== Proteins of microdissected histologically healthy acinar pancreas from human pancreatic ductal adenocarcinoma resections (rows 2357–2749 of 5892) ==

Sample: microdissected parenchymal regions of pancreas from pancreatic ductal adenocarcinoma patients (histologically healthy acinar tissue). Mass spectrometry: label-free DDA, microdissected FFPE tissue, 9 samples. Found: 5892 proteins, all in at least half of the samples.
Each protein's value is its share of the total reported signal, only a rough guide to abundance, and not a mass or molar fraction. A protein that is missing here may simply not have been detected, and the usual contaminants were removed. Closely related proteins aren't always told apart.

Gene name,Description,Abundance (ppm),Detected in
HEATR1,HEAT repeat-containing protein 1,30,9/9
BCL10,B-cell lymphoma/leukemia 10,30,9/9
MX1,Interferon-induced GTP-binding protein Mx1,30,9/9
PDS5B,Sister chromatid cohesion protein PDS5 homolog B,30,9/9
IGKV2-40,Immunoglobulin kappa variable 2-40,30,9/9
ENDOD1,Endonuclease domain-containing 1 protein,30,9/9
PLEKHA6,Pleckstrin homology domain-containing family A member 6,30,9/9
SNX27,Sorting nexin-27,30,9/9
SCO1,"Protein SCO1 homolog, mitochondrial",30,9/9
NRCAM,Neuronal cell adhesion molecule,30,9/9
AACS,Acetoacetyl-CoA synthetase,30,9/9
TMEM63A,Mechanosensitive cation channel TMEM63A,30,9/9
KPNA6,Importin subunit alpha-7,30,9/9
MRPL19,Large ribosomal subunit protein bL19m,30,9/9
SERPINB2,Plasminogen activator inhibitor 2,30,9/9
SARS2,"Serine--tRNA ligase, mitochondrial",30,9/9
LRRC40,Leucine-rich repeat-containing protein 40,30,9/9
U2AF1,Splicing factor U2AF 35 kDa subunit,30,9/9
EPS8L2,Epidermal growth factor receptor kinase substrate 8-like protein 2,30,9/9
RDH13,Retinol dehydrogenase 13,29,9/9
NTPCR,Cancer-related nucleoside-triphosphatase,29,9/9
PRPF31,U4/U6 small nuclear ribonucleoprotein Prp31,29,9/9
BROX,BRO1 domain-containing protein BROX,29,9/9
PDP1,"[Pyruvate dehydrogenase [acetyl-transferring]]-phosphatase 1, mitochondrial",29,9/9
NDUFC2,NADH dehydrogenase [ubiquinone] 1 subunit C2,29,9/9
PYM1,Partner of Y14 and mago,29,9/9
PRKG1,cGMP-dependent protein kinase 1,29,9/9
P3H1,Prolyl 3-hydroxylase 1,29,9/9
MECR,"Enoyl-[acyl-carrier-protein] reductase, mitochondrial",29,9/9
ATP5PF,"ATP synthase peripheral stalk subunit F6, mitochondrial",29,9/9
ACSL5,Long-chain-fatty-acid--CoA ligase 5,29,9/9
GALNT5,Polypeptide N-acetylgalactosaminyltransferase 5,29,9/9
PECAM1,Platelet endothelial cell adhesion molecule,29,9/9
EPS8,Epidermal growth factor receptor kinase substrate 8,29,9/9
RPL22L1,Ribosomal protein eL22-like,29,9/9
AIDA,"Axin interactor, dorsalization-associated protein",29,9/9
PPIL1,Peptidyl-prolyl cis-trans isomerase-like 1,29,9/9
ACY1,Aminoacylase-1,29,9/9
ARFGEF1,Brefeldin A-inhibited guanine nucleotide-exchange protein 1,29,9/9
GOLGA2,Golgin subfamily A member 2,29,9/9
CAPRIN1,Caprin-1,29,9/9
MYG1,MYG1 exonuclease,29,9/9
TBC1D17,TBC1 domain family member 17,29,9/9
GHDC,GH3 domain-containing protein,29,9/9
PDCD5,Programmed cell death protein 5,29,9/9
BRIX1,Ribosome biogenesis protein BRX1 homolog,29,9/9
BHLHA15,Class A basic helix-loop-helix protein 15,29,9/9
TRIP10,Cdc42-interacting protein 4,29,9/9
ABI3BP,Target of Nesh-SH3,29,9/9
PGM2L1,"Glucose 1,6-bisphosphate synthase",29,9/9
ATXN2L,Ataxin-2-like protein,29,9/9
U2SURP,U2 snRNP-associated SURP motif-containing protein,29,9/9
VPS33B,Vacuolar protein sorting-associated protein 33B,29,9/9
CLPTM1,Putative lipid scramblase CLPTM1,29,9/9
AGA,N(4)-(beta-N-acetylglucosaminyl)-L-asparaginase,29,9/9
GALNT12,Polypeptide N-acetylgalactosaminyltransferase 12,29,9/9
HERC4,Probable E3 ubiquitin-protein ligase HERC4,29,9/9
GNS,N-acetylglucosamine-6-sulfatase,29,9/9
CPSF7,Cleavage and polyadenylation specificity factor subunit 7,29,9/9
TLCD3A,TLC domain-containing protein 3A,29,9/9
AVL9,Late secretory pathway protein AVL9 homolog,28,9/9
ILVBL,2-hydroxyacyl-CoA lyase 2,28,9/9
SCRN2,Secernin-2,28,9/9
GSDMA,Gasdermin-A,28,9/9
DCAKD,Dephospho-CoA kinase domain-containing protein,28,9/9
SYNJ2BP,Synaptojanin-2-binding protein,28,9/9
NEDD8,Ubiquitin-like protein NEDD8,28,9/9
ARRB1,Beta-arrestin-1,28,9/9
MTMR14,"Phosphatidylinositol-3,5-bisphosphate 3-phosphatase MTMR14",28,9/9
VPS53,Vacuolar protein sorting-associated protein 53 homolog,28,9/9
NOP2,28S rRNA (cytosine(4447)-C(5))-methyltransferase,28,9/9
AARSD1,Alanyl-tRNA editing protein Aarsd1,28,9/9
PRKCA,Protein kinase C alpha type,28,9/9
CDK5,Cyclin-dependent kinase 5,28,9/9
RRAGA,Ras-related GTP-binding protein A,28,9/9
QSOX2,Sulfhydryl oxidase 2,28,9/9
TRIM47,E3 ubiquitin-protein ligase TRIM47,28,9/9
PLEKHA7,Pleckstrin homology domain-containing family A member 7,28,9/9
NDUFV3,"NADH dehydrogenase [ubiquinone] flavoprotein 3, mitochondrial",28,9/9
ITGB5,Integrin beta-5,28,9/9
ABI1,Abl interactor 1,28,9/9
GM2A,Ganglioside GM2 activator,28,9/9
STAU1,Double-stranded RNA-binding protein Staufen homolog 1,28,9/9
RRAS2,Ras-related protein R-Ras2,28,9/9
PRXL2A,Peroxiredoxin-like 2A,28,9/9
GSTM2,Glutathione S-transferase Mu 2,28,9/9
SSH3,Protein phosphatase Slingshot homolog 3,28,9/9
ACTL6A,Actin-like protein 6A,28,9/9
UBAP2L,Ubiquitin-associated protein 2-like,28,9/9
CZIB,CXXC motif containing zinc binding protein,28,9/9
ARSA,Arylsulfatase A,28,9/9
SLC4A1,Band 3 anion transport protein,28,9/9
NDUFB7,NADH dehydrogenase [ubiquinone] 1 beta subcomplex subunit 7,28,9/9
STAT5B,Signal transducer and activator of transcription 5B,28,9/9
DGLUCY,"D-glutamate cyclase, mitochondrial",28,9/9
MRPS22,Small ribosomal subunit protein mS22,28,9/9
PTPN1,Tyrosine-protein phosphatase non-receptor type 1,28,9/9
MRPL4,Large ribosomal subunit protein uL4m,27,9/9
ATG3,Ubiquitin-like-conjugating enzyme ATG3,27,9/9
CILP2,Cartilage intermediate layer protein 2,27,9/9
ELMOD2,ELMO domain-containing protein 2,27,9/9
GATB,"Glutamyl-tRNA(Gln) amidotransferase subunit B, mitochondrial",27,9/9
AFM,Afamin,27,9/9
RANBP3,Ran-binding protein 3,27,9/9
MYH1,Myosin-1,27,9/9
SNRPE,Small nuclear ribonucleoprotein E,27,9/9
ZC3H14,Zinc finger CCCH domain-containing protein 14,27,9/9
MOV10,Helicase MOV-10,27,9/9
PRODH,"Proline dehydrogenase 1, mitochondrial",27,9/9
BCKDK,Branched-chain alpha-ketoacid dehydrogenase kinase,27,9/9
LIMS1,LIM and senescent cell antigen-like-containing domain protein 1,27,9/9
ALG13,UDP-N-acetylglucosamine transferase subunit ALG13,27,9/9
QNG1,Queuosine 5'-phosphate N-glycosylase/hydrolase,27,9/9
EMC8,ER membrane protein complex subunit 8,27,9/9
GNB4,Guanine nucleotide-binding protein subunit beta-4,27,9/9
FOCAD,Focadhesin,27,9/9
MTOR,Serine/threonine-protein kinase mTOR,27,9/9
EPN1,Epsin-1,27,9/9
MGAT1,"Alpha-1,3-mannosyl-glycoprotein 2-beta-N-acetylglucosaminyltransferase",27,9/9
CUL4B,Cullin-4B,27,9/9
TBXAS1,Thromboxane-A synthase,27,9/9
EARS2,"Nondiscriminating glutamyl-tRNA synthetase EARS2, mitochondrial",27,9/9
SLFN5,Schlafen family member 5,27,9/9
SYTL1,Synaptotagmin-like protein 1,27,9/9
SPON1,Spondin-1,27,9/9
ITGAM,Integrin alpha-M,27,9/9
DNAJC9,DnaJ homolog subfamily C member 9,27,9/9
HSPA12A,Heat shock 70 kDa protein 12A,27,9/9
LHPP,Phospholysine phosphohistidine inorganic pyrophosphate phosphatase,27,9/9
GLUL,Glutamine synthetase,27,9/9
ABCB6,ATP-binding cassette sub-family B member 6,27,9/9
UBLCP1,Ubiquitin-like domain-containing CTD phosphatase 1,27,9/9
PFKFB2,"6-phosphofructo-2-kinase/fructose-2,6-bisphosphatase 2",27,9/9
ELOC,Elongin-C,27,9/9
C8A,Complement component C8 alpha chain,27,9/9
MRPS34,Small ribosomal subunit protein mS34,27,9/9
NBN,Nibrin,26,9/9
NDUFS6,"NADH dehydrogenase [ubiquinone] iron-sulfur protein 6, mitochondrial",26,9/9
NXN,Nucleoredoxin,26,9/9
SYNPO,Synaptopodin,26,9/9
SNRNP40,U5 small nuclear ribonucleoprotein 40 kDa protein,26,9/9
FAF2,FAS-associated factor 2,26,9/9
GIGYF2,GRB10-interacting GYF protein 2,26,9/9
TBC1D9B,TBC1 domain family member 9B,26,9/9
VCPIP1,Deubiquitinating protein VCPIP1,26,9/9
LSM6,U6 snRNA-associated Sm-like protein LSm6,26,9/9
HMBS,Porphobilinogen deaminase,26,9/9
NDUFB3,NADH dehydrogenase [ubiquinone] 1 beta subcomplex subunit 3,26,9/9
MPRIP,Myosin phosphatase Rho-interacting protein,26,9/9
GTPBP1,GTP-binding protein 1,26,9/9
TNPO3,Transportin-3,26,9/9
LARS2,"Leucine--tRNA ligase, mitochondrial",26,9/9
CAPN5,Calpain-5,26,9/9
BZW2,eIF5-mimic protein 1,26,9/9
CASP3,Caspase-3,26,9/9
REG3G,Regenerating islet-derived protein 3-gamma,26,9/9
SLC39A7,Zinc transporter SLC39A7,26,9/9
VAV2,Guanine nucleotide exchange factor VAV2,26,9/9
PIP4K2C,Phosphatidylinositol 5-phosphate 4-kinase type-2 gamma,26,9/9
SH3GL1,Endophilin-A2,26,9/9
PHLDB1,Pleckstrin homology-like domain family B member 1,26,9/9
SERPINB5,Serpin B5,26,9/9
NQO2,Ribosyldihydronicotinamide dehydrogenase [quinone],26,9/9
COMMD2,COMM domain-containing protein 2,26,9/9
ALG1,Chitobiosyldiphosphodolichol beta-mannosyltransferase,26,9/9
CILP,Cartilage intermediate layer protein 1,26,9/9
C1S,Complement C1s subcomponent,26,9/9
GAK,Cyclin-G-associated kinase,26,9/9
NAPG,Gamma-soluble NSF attachment protein,26,9/9
PSMD9,26S proteasome non-ATPase regulatory subunit 9,26,9/9
CENPV,Centromere protein V,26,9/9
CD47,Leukocyte surface antigen CD47,26,9/9
GOLGA5,Golgin subfamily A member 5,26,9/9
PDLIM4,PDZ and LIM domain protein 4,26,9/9
OXCT1,"Succinyl-CoA:3-ketoacid coenzyme A transferase 1, mitochondrial",26,9/9
IGHV4-59,Immunoglobulin heavy variable 4-59,26,9/9
NASP,Nuclear autoantigenic sperm protein,26,9/9
NUBPL,Iron-sulfur cluster transfer protein NUBPL,26,9/9
LNPK,Endoplasmic reticulum junction formation protein lunapark,26,9/9
VAMP2,Vesicle-associated membrane protein 2,25,9/9
PFN2,Profilin-2,25,9/9
AP3S1,AP-3 complex subunit sigma-1,25,9/9
AARS2,"Alanine--tRNA ligase, mitochondrial",25,9/9
GIT2,ARF GTPase-activating protein GIT2,25,9/9
IGHV3-30,Immunoglobulin heavy variable 3-30,25,9/9
CUTA,Protein CutA,25,9/9
CPB2,Carboxypeptidase B2,25,9/9
HLA-C,"HLA class I histocompatibility antigen, C alpha chain",25,9/9
TOMM40,Mitochondrial import receptor subunit TOM40 homolog,25,9/9
CPS1,"Carbamoyl-phosphate synthase [ammonia], mitochondrial",25,9/9
USP24,Ubiquitin carboxyl-terminal hydrolase 24,25,9/9
CD109,CD109 antigen,25,9/9
STX5,Syntaxin-5,25,9/9
MAN2B1,Lysosomal alpha-mannosidase,25,9/9
HECTD1,E3 ubiquitin-protein ligase HECTD1,25,9/9
SEPTIN10,Septin-10,25,9/9
GIT1,ARF GTPase-activating protein GIT1,25,9/9
HCLS1,Hematopoietic lineage cell-specific protein,25,9/9
PACS1,Phosphofurin acidic cluster sorting protein 1,25,9/9
CD14,Monocyte differentiation antigen CD14,25,9/9
TAB1,TGF-beta-activated kinase 1 and MAP3K7-binding protein 1,25,9/9
MRPL39,Large ribosomal subunit protein mL39,25,9/9
MGST1,Microsomal glutathione S-transferase 1,25,9/9
ITPR2,"Inositol 1,4,5-trisphosphate-gated calcium channel ITPR2",25,9/9
RNASET2,Ribonuclease T2,25,9/9
PLXDC2,Plexin domain-containing protein 2,25,9/9
PDPR,"Pyruvate dehydrogenase phosphatase regulatory subunit, mitochondrial",25,9/9
TMX2,Thioredoxin-related transmembrane protein 2,25,9/9
ARFIP2,Arfaptin-2,25,9/9
NFIC,Nuclear factor 1 C-type,25,9/9
ATXN10,Ataxin-10,25,9/9
KIF5A,Kinesin heavy chain isoform 5A,25,9/9
HOOK1,Protein Hook homolog 1,24,9/9
M6PR,Cation-dependent mannose-6-phosphate receptor,24,9/9
EXOC8,Exocyst complex component 8,24,9/9
AGPAT3,1-acyl-sn-glycerol-3-phosphate acyltransferase gamma,24,9/9
PPM1G,Protein phosphatase 1G,24,9/9
ALOX5AP,Arachidonate 5-lipoxygenase-activating protein,24,9/9
CLDN3,Claudin-3,24,9/9
GNPNAT1,Glucosamine 6-phosphate N-acetyltransferase,24,9/9
EIF1,Eukaryotic translation initiation factor 1,24,9/9
FN3KRP,Ketosamine-3-kinase,24,9/9
FAM98C,Protein FAM98C,24,9/9
CTPS1,CTP synthase 1,24,9/9
USP15,Ubiquitin carboxyl-terminal hydrolase 15,24,9/9
PLEKHO2,Pleckstrin homology domain-containing family O member 2,24,9/9
CISD1,CDGSH iron-sulfur domain-containing protein 1,24,9/9
WASHC5,WASH complex subunit 5,24,9/9
ANO6,Anoctamin-6,24,9/9
FHIT,Bis(5'-adenosyl)-triphosphatase,24,9/9
CAB39L,Calcium-binding protein 39-like,24,9/9
PPP2R5A,Serine/threonine-protein phosphatase 2A 56 kDa regulatory subunit alpha isoform,24,9/9
RAB18,Ras-related protein Rab-18,24,9/9
CAMK1D,Calcium/calmodulin-dependent protein kinase type 1D,24,9/9
LAMA3,Laminin subunit alpha-3,24,9/9
GPX4,Phospholipid hydroperoxide glutathione peroxidase GPX4,24,9/9
PRKACA,cAMP-dependent protein kinase catalytic subunit alpha,24,9/9
NFKB2,Nuclear factor NF-kappa-B p100 subunit,24,9/9
FKBP5,Peptidyl-prolyl cis-trans isomerase FKBP5,24,9/9
CD9,CD9 antigen,24,9/9
VKORC1,Vitamin K epoxide reductase complex subunit 1,24,9/9
DEPTOR,DEP domain-containing mTOR-interacting protein,24,9/9
COG1,Conserved oligomeric Golgi complex subunit 1,24,9/9
TIAL1,Nucleolysin TIAR,24,9/9
F11R,Junctional adhesion molecule A,24,9/9
CSK,Tyrosine-protein kinase CSK,24,9/9
POLR1C,DNA-directed RNA polymerases I and III subunit RPAC1,24,9/9
NPNT,Nephronectin,24,9/9
MRPL1,Large ribosomal subunit protein uL1m,24,9/9
FECH,"Ferrochelatase, mitochondrial",24,9/9
MRC2,C-type mannose receptor 2,24,9/9
THBS4,Thrombospondin-4,24,9/9
TMEM119,Transmembrane protein 119,23,9/9
CYP3A5,Cytochrome P450 3A5,23,9/9
S100A10,Protein S100-A10,23,9/9
ARAP1,"Arf-GAP with Rho-GAP domain, ANK repeat and PH domain-containing protein 1",23,9/9
ADSS2,Adenylosuccinate synthetase isozyme 2,23,9/9
COQ9,"Ubiquinone biosynthesis protein COQ9, mitochondrial",23,9/9
STAT2,Signal transducer and activator of transcription 2,23,9/9
MAP7,Ensconsin,23,9/9
ARHGEF10L,Rho guanine nucleotide exchange factor 10-like protein,23,9/9
S100A14,Protein S100-A14,23,9/9
ARRDC1,Arrestin domain-containing protein 1,23,9/9
ITPRID2,Protein ITPRID2,23,9/9
MISP,Mitotic interactor and substrate of PLK1,23,9/9
MRI1,Methylthioribose-1-phosphate isomerase,23,9/9
LIG3,DNA ligase 3,23,9/9
LNPEP,Leucyl-cystinyl aminopeptidase,23,9/9
ATP6V0A1,V-type proton ATPase 116 kDa subunit a 1,23,9/9
SLC44A2,Choline transporter-like protein 2,23,9/9
GIMAP4,GTPase IMAP family member 4,23,9/9
TUBG1,Tubulin gamma-1 chain,23,9/9
CUL1,Cullin-1,23,9/9
NBEAL2,Neurobeachin-like protein 2,23,9/9
PALM3,Paralemmin-3,23,9/9
SULF1,Extracellular sulfatase Sulf-1,23,9/9
TM9SF1,Transmembrane 9 superfamily member 1,23,9/9
PKN2,Serine/threonine-protein kinase N2,23,9/9
DTX3L,E3 ubiquitin-protein ligase DTX3L,23,9/9
AIP,AH receptor-interacting protein,23,9/9
LAMC2,Laminin subunit gamma-2,23,9/9
DLG1,Disks large homolog 1,23,9/9
FABP4,"Fatty acid-binding protein, adipocyte",23,9/9
PARP12,Protein mono-ADP-ribosyltransferase PARP12,23,9/9
GATD1,Glutamine amidotransferase-like class 1 domain-containing protein 1,23,9/9
TRIQK,Triple QxxK/R motif-containing protein,23,9/9
TMED1,Transmembrane emp24 domain-containing protein 1,23,9/9
FZD5,Frizzled-5,23,9/9
GCAT,"2-amino-3-ketobutyrate coenzyme A ligase, mitochondrial",23,9/9
VTI1B,Vesicle transport through interaction with t-SNAREs homolog 1B,23,9/9
SRRM1,Serine/arginine repetitive matrix protein 1,23,9/9
SMARCA2,SWI/SNF-related matrix-associated actin-dependent regulator of chromatin subfamily A member 2,23,9/9
BAG3,BAG family molecular chaperone regulator 3,23,9/9
ZNF326,DBIRD complex subunit ZNF326,23,9/9
THUMPD1,THUMP domain-containing protein 1,23,9/9
TRNT1,"CCA tRNA nucleotidyltransferase 1, mitochondrial",23,9/9
TMED6,Transmembrane emp24 domain-containing protein 6,23,9/9
BCKDHB,"2-oxoisovalerate dehydrogenase subunit beta, mitochondrial",23,9/9
VBP1,Prefoldin subunit 3,23,9/9
DIS3,Exosome complex exonuclease RRP44,22,9/9
WASL,Actin nucleation-promoting factor WASL,22,9/9
ISOC2,Isochorismatase domain-containing protein 2,22,9/9
MYH8,Myosin-8,22,5/9
CBX1,Chromobox protein homolog 1,22,9/9
RAD21,Double-strand-break repair protein rad21 homolog,22,9/9
MRPS2,Small ribosomal subunit protein uS2m,22,9/9
LPCAT2,Lysophosphatidylcholine acyltransferase 2,22,9/9
MFAP5,Microfibrillar-associated protein 5,22,9/9
GGA2,ADP-ribosylation factor-binding protein GGA2,22,9/9
POTEKP,Putative beta-actin-like protein 3,22,9/9
LMOD1,Leiomodin-1,22,9/9
EPB41L3,Band 4.1-like protein 3,22,9/9
SEPHS1,"Selenide, water dikinase 1",22,9/9
CLEC11A,C-type lectin domain family 11 member A,22,9/9
LCLAT1,Lysocardiolipin acyltransferase 1,22,9/9
CDK6,Cyclin-dependent kinase 6,22,9/9
UQCR10,Cytochrome b-c1 complex subunit 9,22,9/9
RAD23A,UV excision repair protein RAD23 homolog A,22,9/9
RAB20,Ras-related protein Rab-20,22,9/9
RPRD1B,Regulation of nuclear pre-mRNA domain-containing protein 1B,22,9/9
B3GNT3,"N-acetyllactosaminide beta-1,3-N-acetylglucosaminyltransferase 3",22,9/9
THOC2,THO complex subunit 2,22,9/9
MOB2,MOB kinase activator 2,22,9/9
PSPH,Phosphoserine phosphatase,22,9/9
SRPK1,SRSF protein kinase 1,22,9/9
VPS51,Vacuolar protein sorting-associated protein 51 homolog,22,9/9
MRPL11,Large ribosomal subunit protein uL11m,22,9/9
DOCK2,Dedicator of cytokinesis protein 2,22,9/9
PPIF,"Peptidyl-prolyl cis-trans isomerase F, mitochondrial",22,9/9
RAB5A,Ras-related protein Rab-5A,22,9/9
UBE2Z,Ubiquitin-conjugating enzyme E2 Z,22,9/9
EXOC7,Exocyst complex component 7,22,9/9
NOMO1,BOS complex subunit NOMO1,22,8/9
BPNT2,"Golgi-resident adenosine 3',5'-bisphosphate 3'-phosphatase",22,9/9
ACOX1,Peroxisomal acyl-coenzyme A oxidase 1,22,9/9
PIGT,GPI-anchor transamidase component PIGT,22,9/9
TPPP3,Tubulin polymerization-promoting protein family member 3,22,9/9
SMS,Spermine synthase,22,9/9
IGKV1D-39,Immunoglobulin kappa variable 1D-39,22,9/9
TMC4,Voltage-gated chloride channel TMC4,22,9/9
PEX11B,Peroxisomal membrane protein 11B,22,9/9
SNRPF,Small nuclear ribonucleoprotein F,22,9/9
UBXN1,UBX domain-containing protein 1,22,9/9
MYCBP,c-Myc-binding protein,22,9/9
OAS2,2'-5'-oligoadenylate synthase 2,22,9/9
COPS3,COP9 signalosome complex subunit 3,22,9/9
TNFAIP2,Tumor necrosis factor alpha-induced protein 2,22,9/9
LSM8,U6 snRNA-associated Sm-like protein LSm8,22,9/9
STAB1,Stabilin-1,22,9/9
HS1BP3,HCLS1-binding protein 3,22,9/9
ELP3,Elongator complex protein 3,22,9/9
UBE3C,Ubiquitin-protein ligase E3C,22,9/9
RBM15,RNA-binding protein 15,21,9/9
BPHL,Serine hydrolase BPHL,21,9/9
DHX8,ATP-dependent RNA helicase DHX8,21,8/9
NPEPL1,Probable aminopeptidase NPEPL1,21,9/9
LAMTOR1,Ragulator complex protein LAMTOR1,21,9/9
TSNAX,Translin-associated protein X,21,9/9
PI4KA,Phosphatidylinositol 4-kinase alpha,21,9/9
PYCARD,Apoptosis-associated speck-like protein containing a CARD,21,9/9
FHL1,Four and a half LIM domains protein 1,21,9/9
IRF2BP2,Interferon regulatory factor 2-binding protein 2,21,9/9
WFS1,Wolframin,21,9/9
IGHG2,Immunoglobulin heavy constant gamma 2,21,9/9
ANXA9,Annexin A9,21,9/9
ASCC3,Activating signal cointegrator 1 complex subunit 3,21,9/9
CASP1,Caspase-1,21,9/9
CAV1,Caveolin-1,21,9/9
EML1,Echinoderm microtubule-associated protein-like 1,21,9/9
TMCO1,Calcium load-activated calcium channel,21,9/9
RPIA,Ribose-5-phosphate isomerase,21,9/9
NDUFB4,NADH dehydrogenase [ubiquinone] 1 beta subcomplex subunit 4,21,9/9
TRAPPC3,Trafficking protein particle complex subunit 3,21,9/9
AGPS,"Alkyldihydroxyacetonephosphate synthase, peroxisomal",21,9/9
RETSAT,"All-trans-retinol 13,14-reductase",21,9/9
WASHC3,WASH complex subunit 3,21,9/9
SERPINA12,Serpin A12,21,9/9
AP1S1,AP-1 complex subunit sigma-1A,21,9/9
HDHD5,Haloacid dehalogenase-like hydrolase domain-containing 5,21,9/9
IGF2BP3,Insulin-like growth factor 2 mRNA-binding protein 3,21,9/9
CHCHD2,Coiled-coil-helix-coiled-coil-helix domain-containing protein 2,21,9/9
CTSH,Pro-cathepsin H,21,9/9
NDUFB1,NADH dehydrogenase [ubiquinone] 1 beta subcomplex subunit 1,21,9/9
PDHX,"Pyruvate dehydrogenase protein X component, mitochondrial",21,9/9
PTPRA,Receptor-type tyrosine-protein phosphatase alpha,21,9/9
FAM114A1,Protein NOXP20,21,9/9
PPP4C,Serine/threonine-protein phosphatase 4 catalytic subunit,21,9/9
UROD,Uroporphyrinogen decarboxylase,21,9/9
PTBP3,Polypyrimidine tract-binding protein 3,21,9/9
OAS3,2'-5'-oligoadenylate synthase 3,21,9/9
DHODH,"Dihydroorotate dehydrogenase (quinone), mitochondrial",21,9/9
CANT1,Soluble calcium-activated nucleotidase 1,21,9/9
ARPIN,Arpin,21,9/9